Homo sapiens CARNS1 Carnosine synthase 1 [A5YM72]

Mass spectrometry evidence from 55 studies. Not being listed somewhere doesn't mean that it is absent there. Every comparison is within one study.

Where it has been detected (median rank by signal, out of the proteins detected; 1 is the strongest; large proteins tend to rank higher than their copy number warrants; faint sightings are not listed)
- NT2-D1 cells [rank 610 of 4800 (1 study)]
- white matter [rank 560 of 2600 (5 studies, 380 to 1200)]
- medulla oblongata [rank 740 of 2900 (1 study)]
- skeletal muscle [rank 750 of 3000 (9 studies, middle half 220 to 1600)]
- perirhinal cortex [rank 1100 of 4900 (1 study)]
- CA1 region of hippocampus [rank 1300 of 5300 (1 study)]
- brainstem [rank 1100 of 4000 (1 study)]
- type 2 skeletal muscle fibers [rank 870 of 1900 (1 study)]
- brain [rank 1400 of 4700 (5 studies, 520 to 3400)]
- substantia nigra [rank 1600 of 5000 (2 studies, 960 to 2300)]
- entorhinal cortex [rank 1600 of 4800 (1 study)]
- cerebral cortex [rank 1800 of 5500 (4 studies, 760 to 2900)]
- sensorimotor cortex [rank 1400 of 3200 (1 study)]
- hippocampus [rank 1600 of 4200 (3 studies, 1400 to 2600)]
- prefrontal cortex [rank 2500 of 8500 (1 study)]
- skeletal muscle fibers [rank 1300 of 2200 (1 study)]
- premotor cortex [rank 1700 of 3700 (1 study)]
- motor cortex [rank 1600 of 3000 (1 study)]
- frontal cortex [rank 2000 of 4100 (3 studies, 1600 to 2400)]
- middle temporal gyrus [rank 1800 of 3200 (1 study)]
- parietal cortex [rank 2000 of 3700 (1 study)]
- occipital cortex [rank 2100 of 3800 (1 study)]
- temporal lobe [rank 2400 of 3800 (1 study)]
- soleus muscle [rank 2800 of 4700 (2 studies, 1900 to 3800)]
- high-grade glioma [rank 3000 of 4600 (1 study)]
- heart left ventricle [rank 3800 of 6800 (2 studies, 2900 to 4600)]
- left atrium [rank 3500 of 5300 (1 study)]
- temporal cortex [rank 3600 of 5300 (1 study)]
- lung [rank 4600 of 8800 (1 study)]
- right atrium [rank 3700 of 5300 (1 study)]
- mobilized peripheral blood CD34+ cells [rank 5600 of 8300 (1 study)]

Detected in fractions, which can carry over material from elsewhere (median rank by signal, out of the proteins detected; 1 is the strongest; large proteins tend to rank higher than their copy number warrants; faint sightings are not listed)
- brain white matter, myelin [rank 390 of 4600 (1 study)]
- spinal cord, synaptoneurosomes [rank 680 of 5500 (1 study)]
- cingulate gyrus, sarkosyl-insoluble fraction [rank 320 of 1100 (1 study)]
- cerebral cortex, synaptoneurosomes [rank 900 of 5400 (1 study)]
- angular gyrus, sarkosyl-insoluble fraction [rank 1300 of 7500 (1 study)]

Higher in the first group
- human embryonic stem cell-derived skeletal muscle myotubes (GENEA016 line) differentiated in culture | testosterone, follistatin and myokine cocktail combined vs untreated | 2.2× (n=3)
- human embryonic stem cell-derived skeletal muscle myotubes (GENEA016 line) differentiated in culture | follistatin vs untreated | 2.1× (n=3)
- primary human myotubes differentiated in culture from skeletal muscle myoblasts in serum-free medium | IGF1 supplementation vs none, day 3 of differentiation | 4× (n=4)
- primary human myotubes differentiated in culture from skeletal muscle myoblasts in serum-free medium | IGF1 supplementation vs none, day 5 of differentiation | 2× (n=4)
- primary human myotubes differentiated in culture from skeletal muscle myoblasts in serum-free medium | IGF1 supplementation vs none, day 7 of differentiation | 1.6× (n=4)
- primary human myotubes differentiated in culture from skeletal muscle myoblasts in serum-free medium | IGF1 supplementation vs none, day 8 of differentiation | 1.8× (n=4); this study has 3 more such comparisons
- conditioned medium of immortalized Duchenne muscular dystrophy human myotubes | TGFb1 (20 ng/ml, 5 h) vs untreated, both with control siRNA | 7.3× (n=3)
- conditioned medium of immortalized Duchenne muscular dystrophy human myotubes | TGFb1 (20 ng/ml, 5 h) vs untreated, both with SETDB1 knockdown | 13× (n=3)

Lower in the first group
- left ventricular myocardial tissue of human adults | aortic valve stenosis vs mitral valve regurgitation | 1.7× (n=17)
- laser-microdissected formalin-fixed post-mortem human brain tissue | MS chronic inactive lesion vs control white matter | 51× (n=3)
- laser-microdissected formalin-fixed post-mortem human brain tissue | MS chronic inactive lesion vs MS periplaque white matter | 52× (n=3)

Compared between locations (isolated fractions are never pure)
- cortical brain tissue of healthy adult humans | isolated cerebral vessels vs bulk cortical tissue | 11× lower (n=4)
- Homo sapiens skeletal muscle fibers | fast-twitch vs slow-twitch fibers, before training | 3.1× higher (n=5)
- Homo sapiens | type 2 vs type 1 fibres, before training | 1.8× higher (n=5)
- laser-microdissected formalin-fixed post-mortem human brain tissue | white matter vs cortex in control brain | 15× higher (n=3)